Title: Small molecules in soil beneath decomposing human bodies over the first weeks of decomposition

Soil was collected from beneath the left hip of two human bodies used in a forensic decomposition study. Sampling ran from placement to 18 days afterwards, spanning the period before and after the body ruptures and releases fluids into the soil. Compounds were annotated by matching fragment spectra to reference libraries, so each name is a library match and not a confirmed identification.

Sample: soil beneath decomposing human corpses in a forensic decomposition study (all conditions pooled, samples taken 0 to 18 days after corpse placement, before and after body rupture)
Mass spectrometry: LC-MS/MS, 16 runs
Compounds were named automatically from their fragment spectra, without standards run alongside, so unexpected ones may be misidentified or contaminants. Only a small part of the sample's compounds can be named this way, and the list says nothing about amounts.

Lariciresinol p-coumarate; found in 5 of 16 runs
Desacetyldiltiazem; found in 4 of 16 runs
Diltiazem; found in 4 of 16 runs
Azelaic acid; found in 3 of 16 runs
Pantothenic acid; found in 3 of 16 runs
N,N'-Diacetylcadaverine; found in 2 of 16 runs
N6-Succinyladenosine; found in 2 of 16 runs

The lignan ester lariciresinol p-coumarate is plant-derived, which fits soil carrying plant litter. N,N'-diacetylcadaverine is an acetylated form of cadaverine, the diamine produced when bacteria break down lysine during decay. The heart drug diltiazem and its deacetylated metabolite appear together, consistent with drug residues leaching from a body into the soil. All samples come from only two bodies sampled repeatedly over time, so the runs are not independent individuals.